Title: PHF3 – PHD finger protein 3 in Homo sapiens [Q92576] (entries 1 to 296 of 593)

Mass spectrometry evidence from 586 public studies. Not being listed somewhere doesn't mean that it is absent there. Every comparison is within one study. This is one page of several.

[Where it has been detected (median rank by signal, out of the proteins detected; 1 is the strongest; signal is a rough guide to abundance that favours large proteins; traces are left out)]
- LM2 cells — no. 330 of 7400 (1 study)
- JJN-3 cells — no. 550 of 8400 (1 study)
- NCI-H929 cells — no. 570 of 8500 (1 study)
- RC-K8 cells — no. 550 of 7800 (1 study)
- KBM-7 cells — no. 570 of 7500 (1 study)
- OCI-Ly1 cells — no. 600 of 7900 (1 study)
- soleus muscle — no. 530 of 5800 (1 study)
- embryoid bodies — no. 630 of 7200 (1 study)
- NALM-6 cells — no. 700 of 8100 (1 study)
- iPSC-derived neural cells — no. 720 of 8300 (1 study)
- D283 Med cells — no. 820 of 9600 (1 study)
- Hep3B2.1-7 cells — no. 790 of 6600 (1 study)
- renal proximal tubular epithelial cells (Homo sapiens with BK polyomavirus) — no. 890 of 7500 (1 study)
- renal proximal tubular epithelial cells — no. 890 of 7500 (1 study)
- olfactory neuroepithelial cells — no. 570 of 2900 (1 study)
- T-ALL cells — no. 930 of 7500 (1 study)
- Huh7 cells (Homo sapiens with Severe acute respiratory syndrome coronavirus 2) — no. 940 of 7600 (1 study)
- MDA-MB-231-LM2 cells — no. 810 of 5600 (1 study)
- 1BR3-hTERT cells — no. 940 of 7400 (1 study)
- ARPE-19 cells — no. 1000 of 8300 (1 study)
- fibroblasts (Homo sapiens with Murine respirovirus) — no. 960 of 7300 (1 study)
- MEL202 R625G-DEG cells — no. 1000 of 7900 (1 study)
- Huh7 cells (Homo sapiens with MERS coronavirus) — no. 970 of 6900 (1 study)
- SNU-423 cells — no. 1000 of 6600 (1 study)
- 293T cells — no. 1100 of 7600 (1 study)
- 293T cells (Homo sapiens with Severe acute respiratory syndrome coronavirus 2) — no. 1100 of 7600 (1 study)
- iPSC-derived neuronal cells — no. 1100 of 7600 (1 study)
- CD34+ hematopoietic stem/progenitor cells — no. 1100 of 7000 (1 study)
- HFFF-TERT fibroblasts (Homo sapiens with Human betaherpesvirus 5) — no. 1200 of 7000 (2 studies, 1100 to 1200)
- urothelial cells — no. 1200 of 7500 (1 study)
- fibroblasts (Homo sapiens with Human betaherpesvirus 5) — no. 1200 of 6900 (1 study)
- urothelial cells (Homo sapiens with BK polyomavirus) — no. 1200 of 7500 (1 study)
- MCF7 and T47D cells — no. 1200 of 7400 (1 study)
- 1321N1 cells — no. 1500 of 11000 (1 study)
- K029A cells — no. 1200 of 6600 (1 study)
- KYSE-270 cells — no. 1300 of 8300 (1 study)
- cultured breast cell line — no. 1200 of 6900 (1 study)
- SNU-C5 cells (Homo sapiens with Escherichia coli) — no. 1400 of 9100 (1 study)
- SU.86.86 cells — no. 1300 of 7900 (1 study)
- KM12L4a cells — no. 1200 of 5600 (1 study)
- SNU-C5 cells — no. 1400 of 8000 (1 study)
- embryonic stem cells — no. 1400 of 6900 (5 studies, 610 to 1900)
- Huh7 cells (Homo sapiens with SARS coronavirus) — no. 1300 of 6500 (1 study)
- NCI-H1568 cells — no. 1400 of 7200 (1 study)
- N/TERT-1 keratinocytes — no. 1400 of 6900 (1 study)
- MDA-MB-468 cells — no. 1300 of 6200 (4 studies, 720 to 2500)
- LS180 cells — no. 1800 of 11000 (1 study)
- A549 cells (Homo sapiens with Simian adenovirus Y25 with Severe acute respiratory syndrome coronavirus 2) — no. 1500 of 6400 (1 study)
- cervical squamous cell carcinoma cells — no. 1500 of 6300 (1 study)
- SK-MEL-28 cells — no. 2000 of 11000 (1 study)
- mesenchymal stem cells — no. 1600 of 6900 (2 studies, 660 to 2500)
- Patu-T cells — no. 1000 of 2800 (1 study)
- cancer cell lines — no. 1600 of 6900 (2 studies, 910 to 2400)
- DAOY cells — no. 1700 of 7000 (1 study)
- Ewing sarcoma cells — no. 1700 of 7300 (1 study)
- Flp-In T-REx 293 cells — no. 1800 of 8300 (1 study)
- Ishikawa cells — no. 1700 of 6800 (1 study)
- Calu-3 cells (Homo sapiens with Severe acute respiratory syndrome coronavirus 2) — no. 1800 of 7400 (3 studies, 1600 to 4300)
- SUM159PT cells — no. 1600 of 6400 (3 studies, 1000 to 2200)
- bone marrow plasma cells — no. 1600 of 5900 (1 study)
- BT-20 cells — no. 1900 of 8100 (1 study)
- HT-1080 cells — no. 1900 of 8200 (3 studies, 1800 to 2700)
- luminal progenitor cells — no. 1700 of 5800 (1 study)
- fibroblasts — no. 1900 of 7300 (3 studies, 970 to 3100)
- HEK293T cells (Homo sapiens with Severe acute respiratory syndrome coronavirus 2) — no. 1600 of 5200 (1 study)
- ERα-CALUX cells — no. 1500 of 4700 (1 study)
- Caco-2 cells (Homo sapiens with Severe acute respiratory syndrome coronavirus 2) — no. 1700 of 6300 (2 studies, 1600 to 1900)
- TIG-3 cells — no. 1800 of 6700 (1 study)
- foreskin fibroblasts — no. 1900 of 7200 (1 study)
- naive pluripotent stem cells — no. 1500 of 4300 (1 study)
- TT cells — no. 2100 of 8100 (1 study)
- Flp-In 293 cells — no. 2000 of 7700 (1 study)
- mammary xenograft tumor (Homo sapiens with Mus musculus) — no. 2100 of 8100 (1 study)
- EOL-1 cells — no. 1800 of 5900 (1 study)
- SCC13 cells — no. 1600 of 4400 (1 study)
- HFFF2 cells — no. 2000 of 6700 (1 study)
- HEL92.1.7 cells — no. 1900 of 5800 (1 study)
- OCI-AML2 cells — no. 1800 of 5200 (2 studies, 1600 to 1900)
- HBLAK cells — no. 1200 of 2400 (1 study)
- A549 cells (Homo sapiens with Influenza A virus) — no. 2300 of 8800 (2 studies, 1100 to 3500)
- RKO cells — no. 2000 of 6500 (6 studies, 430 to 3200)
- peripheral blood mononuclear cells — no. 2000 of 6100 (4 studies, 1800 to 4400)
- T2 cells — no. 1700 of 4700 (1 study)
- COR-L24 cells — no. 2300 of 8500 (1 study)
- RS4;11 cells — no. 1900 of 5800 (1 study)
- HL-60 cells — no. 1900 of 5700 (3 studies, 760 to 3500)
- UT-7 cells — no. 2000 of 5900 (1 study)
- OV231 cells — no. 2200 of 7200 (1 study)
- LP-1 cells — no. 2400 of 8100 (1 study)
- HSMM-C3 cells — no. 1700 of 4100 (1 study)
- THP-1 cells — no. 2000 of 6000 (11 studies, middle half 1500 to 3100)
- SK-BR-3 cells — no. 2000 of 5700 (2 studies, 1400 to 2600)
- giant cell tumor of bone cells — no. 2200 of 7000 (1 study)
- HFFF2 cells (Homo sapiens with Human betaherpesvirus 5) — no. 2200 of 6800 (1 study)
- fibroblasts (Homo sapiens with human cytomegalovirus) — no. 2200 of 6600 (1 study)
- stem cell-derived cerebral organoids — no. 2000 of 5600 (1 study)
- SET-2 cells — no. 2100 of 5900 (1 study)
- HFFF-TERT fibroblasts (Homo sapiens with human cytomegalovirus) — no. 2100 of 5800 (1 study)
- GAMG cells — no. 2300 of 7000 (2 studies, 1400 to 3200)
- GP2d cells — no. 2100 of 6200 (1 study)
- osteosarcoma cells — no. 2300 of 7100 (1 study)
- hTERT RPE-1 cells — no. 2400 of 7800 (2 studies, 1300 to 3500)
- ME-1 cells — no. 2100 of 5800 (1 study)
- U937 cells — no. 2100 of 5800 (5 studies, 460 to 2600)
- HaCaT cells (Homo sapiens with Human alphaherpesvirus 1) — no. 2100 of 5800 (1 study)
- PeTa cells — no. 1700 of 3700 (1 study)
- SKM-1 cells — no. 2100 of 6000 (1 study)
- PL-21 cells — no. 2100 of 5700 (1 study)
- CD4+ T cells — no. 2400 of 7700 (2 studies, 2000 to 2900)
- OVCAR-8 cells — no. 2200 of 6300 (2 studies, 530 to 3900)
- A549-hACE2 cells — no. 2300 of 6700 (1 study)
- prostate tumor orthograft (Homo sapiens with Mus musculus) — no. 1500 of 3100 (1 study)
- induced pluripotent stem cells — no. 2500 of 7700 (14 studies, middle half 2000 to 3000)
- KG-1a cells — no. 2200 of 6000 (1 study)
- A549-hACE2 cells (Homo sapiens with Severe acute respiratory syndrome coronavirus 2) — no. 2300 of 6700 (1 study)
- HLE-B3 cells — no. 1900 of 4600 (1 study)
- MDA-MB-231 cells — no. 2200 of 5800 (20 studies, middle half 1600 to 2600)
- CD4+CCR6+ T cells — no. 2100 of 5000 (1 study)
- BeWo b30 cells — no. 1800 of 4000 (1 study)
- valve interstitial cells — no. 2600 of 7600 (1 study)
- MOLT-4 cells — no. 2200 of 5600 (2 studies, 1600 to 2800)
- NB4 cells — no. 2300 of 6000 (1 study)
- VCaP cells — no. 2400 of 6300 (2 studies, 2200 to 2500)
- HEK293 cells — no. 2500 of 7100 (30 studies, middle half 1700 to 3300)
- Panc 10.05 cells — no. 2200 of 5500 (1 study)
- OCI-AML3 cells — no. 2100 of 5200 (2 studies, 2100 to 2200)
- HaCaT cells — no. 2500 of 7100 (4 studies, 1300 to 5000)
- MD55A3 cells — no. 2600 of 7700 (1 study)
- VL-17A cells — no. 2300 of 6100 (1 study)
- Merkel cell carcinoma xenograft tumor (Homo sapiens with Mus musculus) — no. 3100 of 11000 (1 study)
- SEM cells — no. 2700 of 8100 (1 study)
- HCT116 cells — no. 2500 of 6700 (16 studies, middle half 2100 to 3200)
- pluripotent stem cells — no. 2300 of 5600 (1 study)
- MIA PaCa-2 cells — no. 2500 of 6500 (6 studies, 1500 to 4400)
- HK-2 cells (Homo sapiens with Severe acute respiratory syndrome coronavirus 2) — no. 2000 of 4300 (1 study)
- SIG-M5 cells — no. 2300 of 5800 (1 study)
- gastric cancer cell lines — no. 2700 of 7500 (1 study)
- kidney tubular epithelial cells — no. 3000 of 9200 (1 study)
- OCI-AML5 cells — no. 2400 of 5900 (1 study)
- MM6 cells — no. 2400 of 5900 (1 study)
- Kasumi-1 cells — no. 2100 of 4500 (3 studies, 1300 to 2300)
- U2OS cells — no. 2600 of 7000 (10 studies, middle half 1700 to 3300)
- HD-MB03 cells — no. 2000 of 4300 (2 studies, 1600 to 2500)
- WaGa cells (Homo sapiens with Merkel cell polyomavirus) — no. 2000 of 4200 (1 study)
- PANC-1 cells — no. 2800 of 7800 (3 studies, 2300 to 4100)
- MCF-7 cells — no. 2600 of 6900 (17 studies, middle half 2300 to 3600)
- OPM-2 cells — no. 2900 of 8100 (1 study)
- Mono-Mac-6 cells — no. 2500 of 6000 (1 study)
- AMO-1 cells — no. 2300 of 5300 (1 study)
- OECM-1 cells — no. 2600 of 6700 (1 study)
- iPSC-derived cardiomyocytes — no. 3000 of 8600 (2 studies, 2900 to 3100)
- PLB-985 cells — no. 2500 of 5900 (1 study)
- A549 cells — no. 2800 of 7300 (13 studies, middle half 2000 to 4300)
- iPSC-derived retinal pigment epithelium — no. 2800 of 7600 (1 study)
- SK-N-BE(2) cells (Homo sapiens with Human alphaherpesvirus 3) — no. 2400 of 5600 (1 study)
- K562 cells — no. 2700 of 6900 (17 studies, middle half 2000 to 3700)
- KG-1 cells — no. 2500 of 6000 (1 study)
- acute myeloid leukemia cells — no. 2200 of 4300 (1 study)
- Huh7 cells — no. 2800 of 7400 (9 studies, middle half 2000 to 3500)
- HEK293T cells — no. 2600 of 6300 (25 studies, middle half 1500 to 3000)
- Calu-3 cells — no. 2800 of 7400 (2 studies, 1400 to 4300)
- bone marrow mesenchymal stem cells — no. 2800 of 7100 (1 study)
- 451Lu cells — no. 2100 of 4000 (1 study)
- glioma stem cells — no. 3100 of 8500 (2 studies, 2900 to 3200)
- SKOV3-IP1 cells — no. 2700 of 6300 (1 study)
- neural progenitor cells — no. 2900 of 7300 (3 studies, 2800 to 3900)
- retinal pigment epithelium — no. 2800 of 7100 (1 study)
- 22Rv1 cells — no. 2400 of 5100 (6 studies, 68 to 4400)
- cultured cancer cells — no. 3100 of 8300 (1 study)
- hCMEC/D3 cells — no. 2500 of 5500 (2 studies, 2200 to 2800)
- PNT1A cells — no. 2500 of 5300 (1 study)
- KCNR cells — no. 3200 of 8700 (1 study)
- CHME3 cells — no. 2100 of 3800 (1 study)
- BT-549 cells — no. 2900 of 7000 (3 studies, 1400 to 2900)
- ML-2 cells — no. 2600 of 5800 (1 study)
- pancreatic tumor — no. 3100 of 8200 (2 studies, 2200 to 4000)
- iPS cells — no. 2900 of 7100 (2 studies, 2100 to 3700)
- NB1 cells — no. 3100 of 8300 (2 studies, 1300 to 5000)
- Expi293F cells — no. 2000 of 3400 (1 study)
- tumor — no. 2700 of 6200 (1 study)
- midbrain organoids — no. 2700 of 6300 (1 study)
- Ewing sarcoma xenograft tumors (Homo sapiens with Mus musculus) — no. 2600 of 5600 (1 study)
- HepG2 cells — no. 2900 of 7000 (16 studies, middle half 1800 to 3500)
- naive T cells — no. 2600 of 5400 (1 study)
- SH-SY5Y cells — no. 3000 of 7500 (11 studies, middle half 1900 to 3700)
- HAP1 cells — no. 3000 of 7100 (10 studies, middle half 1800 to 4000)
- A549-ACE2 cells — no. 2500 of 5100 (3 studies, 1700 to 3000)
- U1 cells (Homo sapiens with Human immunodeficiency virus 1) — no. 2800 of 6400 (1 study)
- SW1990 cells — no. 2900 of 7000 (1 study)
- skin tumor — no. 2800 of 6500 (1 study)
- Hs 578T cells — no. 2600 of 5500 (1 study)
- skin fibroblasts — no. 2400 of 4500 (3 studies, 2100 to 5900)
- OCI cells — no. 1900 of 2900 (1 study)
- trophoblast stem cells — no. 2400 of 4400 (1 study)
- neural stem cells — no. 3300 of 8400 (2 studies, 2500 to 4100)
- MOLM-13 cells — no. 3100 of 7600 (2 studies, 2000 to 4200)
- Caco-2 cells — no. 3000 of 6800 (3 studies, 1600 to 4500)
- testis — no. 2700 of 5700 (1 study)
- prostate cancer cells — no. 3500 of 9600 (1 study)
- lymphoma cell lines — no. 3400 of 9100 (1 study)
- RPMI-8226 cells — no. 2800 of 6200 (2 studies, 2600 to 3100)
- pancreatic cancer cells — no. 2900 of 6300 (3 studies, 1200 to 4300)
- iPSC-derived neurons — no. 2900 of 6300 (2 studies, 2800 to 3000)
- MM.1S cells — no. 2900 of 6400 (6 studies, 600 to 4600)
- THP-1 macrophages — no. 3100 of 7100 (1 study)
- conventional CD4+ T cells — no. 2000 of 3000 (1 study)
- A375 cells — no. 2900 of 6100 (11 studies, middle half 2300 to 3300)
- MCF10A cells — no. 3000 of 6800 (4 studies, 1000 to 4800)
- HEK293 Flp-In cells — no. 3400 of 8400 (1 study)
- iPSC-derived myoblasts — no. 2800 of 5700 (1 study)
- iPSC-derived microglia — no. 3000 of 6700 (2 studies, 2200 to 3900)
- DKFZ-BT66 cells — no. 2800 of 5700 (1 study)
- AML cells — no. 2900 of 6000 (3 studies, 890 to 3600)
- regulatory T cells — no. 2100 of 3100 (1 study)
- iPSC-derived cardiomyocyte differentiation culture — no. 2500 of 4400 (1 study)
- A549-ACE2 cells (Homo sapiens with Severe acute respiratory syndrome coronavirus 2) — no. 2700 of 5200 (3 studies, 1800 to 2700)
- H1299 cells — no. 3300 of 7500 (2 studies, 2900 to 3700)
- OVCAR-3 cells — no. 3500 of 8700 (2 studies, 2500 to 4600)
- Mast97 cells — no. 3500 of 8700 (1 study)
- Ramos cells — no. 2800 of 5500 (2 studies, 2800 to 2900)
- T-REx-293 cells — no. 3200 of 7100 (2 studies, 3000 to 3400)
- A-498 cells — no. 3300 of 7400 (1 study)
- adrenal gland — no. 3000 of 6300 (1 study)
- spleen — no. 2200 of 3200 (1 study)
- osteoblasts — no. 3200 of 7100 (1 study)
- iPSC-derived astrocytes (Homo sapiens with JC polyomavirus) — no. 3300 of 7600 (1 study)
- lentoid bodies — no. 3600 of 8700 (1 study)
- trophectoderm-like cells — no. 3600 of 8600 (1 study)
- peripheral blood leukocytes — no. 2400 of 4100 (1 study)
- Jurkat cells — no. 3100 of 6700 (12 studies, middle half 2100 to 3900)
- NBL-S cells — no. 2400 of 3900 (1 study)
- hepatocytes — no. 2800 of 5200 (1 study)
- GSC456 glioblastoma stem cells — no. 3200 of 7000 (1 study)
- T47D cells — no. 2900 of 5700 (4 studies, 1200 to 4000)
- memory T cells — no. 2900 of 5500 (1 study)
- MKL-1 cells (Homo sapiens with Merkel cell polyomavirus) — no. 2400 of 3900 (1 study)
- OV81.2 cells — no. 3300 of 7200 (1 study)
- low-grade serous ovarian carcinoma cell lines — no. 2900 of 5500 (1 study)
- OMM2.3 cells — no. 2200 of 3300 (1 study)
- NLF cells — no. 2300 of 3600 (1 study)
- DKFZ-BT40 cells — no. 3000 of 5600 (1 study)
- synovial membrane — no. 3300 of 7000 (1 study)
- THP-1 macrophages (Homo sapiens with Vaccinia virus) — no. 3400 of 7200 (1 study)
- T cells — no. 2500 of 4000 (1 study)
- neurons — no. 3000 of 5800 (1 study)
- HPAC cells — no. 3100 of 6100 (1 study)
- SK-OV-3 cells — no. 2300 of 3400 (2 studies, 2000 to 2700)
- colorectal cancer organoids — no. 3200 of 6300 (2 studies, 2000 to 4300)
- double-positive cells — no. 3000 of 5800 (1 study)
- ovarian clear cell carcinoma cells — no. 3100 of 6100 (1 study)
- pleura — no. 3000 of 5500 (1 study)
- MAST109 cells — no. 3800 of 8700 (1 study)
- aortic smooth muscle cells — no. 2900 of 5300 (1 study)
- AML blasts — no. 3100 of 5800 (2 studies, 2900 to 3300)
- A549-ACE2 cells (Homo sapiens with Severe acute respiratory syndrome-related coronavirus) — no. 2800 of 4800 (1 study)
- lung — no. 4000 of 9800 (2 studies, 3300 to 4800)
- DLD-1 cells — no. 3600 of 7800 (4 studies, 2500 to 4100)
- A549 cells (Homo sapiens with Influenza B virus) — no. 3000 of 5300 (1 study)
- TEX cells — no. 3400 of 6800 (1 study)
- chronic lymphocytic leukemia cells — no. 2600 of 4000 (2 studies, 2400 to 2900)
- SK-N-SH cells (Homo sapiens with Severe acute respiratory syndrome coronavirus 2) — no. 2800 of 4600 (1 study)
- HK-2 cells — no. 2800 of 4600 (2 studies)
- A549 cells (Homo sapiens with Human adenovirus C serotype 5) — no. 3100 of 5600 (1 study)
- breast — no. 3200 of 5900 (1 study)
- SK-N-BE(2) cells — no. 3400 of 6600 (2 studies, 2100 to 4700)
- lung tumor — no. 3500 of 6800 (2 studies, 2600 to 4300)
- dermal microvascular endothelial cells — no. 3400 of 6700 (2 studies, 3200 to 3600)
- MRC-5 cells (Homo sapiens with Simian adenovirus Y25 with Severe acute respiratory syndrome coronavirus 2) — no. 3200 of 5900 (1 study)
- SD-1 cells — no. 3200 of 5700 (1 study)
- A673 cells — no. 3400 of 6300 (1 study)
- metastatic pancreatic ductal adenocarcinoma tumor — no. 3500 of 7000 (1 study)
- medulloblastoma — no. 3800 of 7700 (2 studies, 3000 to 4500)
- MRC-5 cells — no. 3300 of 5900 (1 study)
- glioblastoma cells — no. 4000 of 8700 (2 studies, 2500 to 5600)
- iPSC-derived astrocytes — no. 3400 of 6100 (2 studies, 3000 to 3700)
- UM-UC-3 cells — no. 3100 of 5200 (1 study)
- H4 cells — no. 3100 of 5100 (1 study)
- BLM cells — no. 3900 of 7700 (1 study)
- A431 cells — no. 3900 of 8000 (2 studies)
- HMC3 cells — no. 4000 of 8100 (2 studies, 3800 to 4100)
- WM239A cells — no. 3700 of 7200 (1 study)
- neutrophils — no. 3100 of 5000 (1 study)
- KM12SM cells — no. 3600 of 6700 (1 study)
- MEG-01 cells — no. 3800 of 7300 (2 studies, 3300 to 4300)
- SaOS-2 cells — no. 3700 of 7000 (1 study)
- A375R cells — no. 3300 of 5600 (1 study)
- peripheral blood leukemia cells — no. 3400 of 5600 (3 studies, 2900 to 3500)
- RCC4 cells — no. 3600 of 6300 (1 study)
- peripheral blood AML blasts — no. 3300 of 5500 (1 study)
- RD cells — no. 4000 of 7700 (2 studies, 3200 to 4700)
- NCI-H2030 cells — no. 3600 of 6200 (1 study)
- astrocytes (Homo sapiens with Human immunodeficiency virus 1 with Severe acute respiratory syndrome coronavirus 2) — no. 3400 of 5600 (1 study)
- HepAD38 cells — no. 3000 of 4400 (1 study)
- mobilized peripheral blood CD34+ cells — no. 4100 of 8300 (1 study)
- hESC-derived organoids — no. 3800 of 7200 (1 study)
- cancer-associated fibroblasts — no. 3700 of 6700 (2 studies, 2700 to 4800)